Title: Afdn – Afadin in Rattus norvegicus

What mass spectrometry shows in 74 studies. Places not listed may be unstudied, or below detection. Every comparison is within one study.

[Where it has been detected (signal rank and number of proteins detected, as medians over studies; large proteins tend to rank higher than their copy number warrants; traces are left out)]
lateral septum [no. 320 of 3800 (1 study)]
primitive heart tube [no. 530 of 7100 (1 study)]
heart primordium [no. 640 of 7200 (1 study)]
neurointermediate lobe of pituitary [no. 750 of 7400 (2 studies, 550 to 940)]
cultured neuronal cells [no. 870 of 6300 (1 study)]
nucleus accumbens [no. 900 of 5900 (2 studies, 540 to 1300)]
cortical neurons [no. 810 of 4700 (1 study)]
INS-1 cells [no. 920 of 5000 (1 study)]
INS-1 832/13 cells [no. 760 of 3200 (1 study)]
cardiomyocytes [no. 1000 of 5500 (1 study)]
hippocampus [no. 980 of 4200 (10 studies, middle half 720 to 1400)]
lung [no. 1200 of 5100 (3 studies, 1200 to 1300)]
medial amygdala [no. 1200 of 4500 (1 study)]
frontal cortex [no. 1300 of 5800 (2 studies, 570 to 2100)]
Sertoli cells [no. 1200 of 4400 (1 study)]
INS-1E cells [no. 1400 of 6300 (2 studies, 780 to 2100)]
medial prefrontal cortex [no. 1200 of 4500 (1 study)]
heart ventricle [no. 900 of 2100 (1 study)]
submandibular gland [no. 1400 of 4700 (1 study)]
heart [no. 1300 of 4000 (7 studies, 770 to 3200)]
kidney [no. 1500 of 5100 (5 studies, 990 to 2000)]
left atrium [no. 1700 of 5600 (1 study)]
spermatids [no. 1600 of 4200 (1 study)]
spermatocytes [no. 1600 of 4300 (1 study)]
PC12 cells [no. 1500 of 3600 (3 studies, 780 to 2100)]
prostate [no. 1600 of 3900 (1 study)]
right atrium [no. 1900 of 5700 (1 study)]
C6 cells [no. 920 of 1300 (1 study)]
liver [no. 1500 of 3500 (10 studies, middle half 1000 to 1800)]
kidney tubules [no. 2000 of 5900 (1 study)]
right ventricle [no. 2000 of 5300 (1 study)]
neocortex [no. 1600 of 3300 (1 study)]
primary hepatocytes [no. 1300 of 2200 (1 study)]
brain [no. 1600 of 3200 (5 studies, 830 to 2800)]
heart left ventricle [no. 1700 of 3400 (3 studies, 1500 to 2500)]
bone marrow mesenchymal stromal cells [no. 2500 of 7300 (1 study)]
left ventricle [no. 2200 of 5400 (1 study)]
glomerulus [no. 2400 of 6200 (1 study)]
atrial cardiomyocytes [no. 2100 of 4400 (1 study)]
testis [no. 1900 of 2900 (3 studies, 1000 to 2000)]
astrocytes [no. 2100 of 3700 (1 study)]
spinal cord [no. 2600 of 5500 (4 studies, 1400 to 4200)]
trigeminal ganglion [no. 2600 of 4800 (1 study)]
cerebellum molecular layer [no. 2900 of 5100 (1 study)]
cerebral cortex [no. 2600 of 3900 (1 study)]
cerebellar white matter [no. 3200 of 4900 (1 study)]

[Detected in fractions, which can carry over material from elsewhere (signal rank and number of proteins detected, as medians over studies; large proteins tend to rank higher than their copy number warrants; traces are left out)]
frontal cortex, synaptosomes [no. 530 of 6700 (1 study)]
INS-1E cells, nucleus [no. 660 of 9300 (1 study)]
cultured neurons, membranes [no. 440 of 2300 (1 study)]
cultured neuronal cells, culture medium [no. 640 of 2900 (1 study)]
hippocampus, synaptoneurosomes [no. 760 of 3800 (1 study)]
INS-1E cells, membranes [no. 1800 of 9300 (1 study)]
L6 myoblasts, membranes [no. 1700 of 6200 (1 study)]
INS-1E cells, cytoplasm [no. 1900 of 6800 (1 study)]

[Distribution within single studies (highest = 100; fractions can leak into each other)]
fractions of INS-1E cells: nucleus 100, cytoplasm 17, membranes 17, whole 15

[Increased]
angiotumoroid (tumor cells plus microvascular fragments) vs tumor cell spheroid, in angiotumoroids of primary rat breast tumor cells co-cultured with adipose-derived microvascular fragments in low-attachment culture vs spheroids of primary rat breast tumor cells grown in low-attachment culture: 1.8× (n=4)

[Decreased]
7-day myotubes vs undifferentiated myoblasts, in membrane-enriched fraction of rat L6 myoblast cell line differentiated into myotubes: 1.3× (n=3)

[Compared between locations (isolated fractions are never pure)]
nucleus vs total lysate, in Rattus norvegicus INS-1E cells: 6.1× higher (n=3)
left atrium vs left ventricle, in heart tissue of rats: 1.6× higher (n=3)

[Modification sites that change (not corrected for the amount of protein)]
S1282 phosphorylation (O35889): hyperosmotic stress vs untreated, in differentiated rat L6 myotubes: 1.8× lower (n=3)
T1337 phosphorylation (O35889): aripiprazole vs untreated, in differentiated rat L6 myotubes: 1.9× higher (n=4)
T1337 phosphorylation (O35889): hyperosmotic stress vs untreated, in differentiated rat L6 myotubes: 2.5× lower (n=3)
T1341 phosphorylation (O35889): aripiprazole vs untreated, in differentiated rat L6 myotubes: 1.9× higher (n=4)
T1341 phosphorylation (O35889): hyperosmotic stress vs untreated, in differentiated rat L6 myotubes: 2.5× lower (n=3)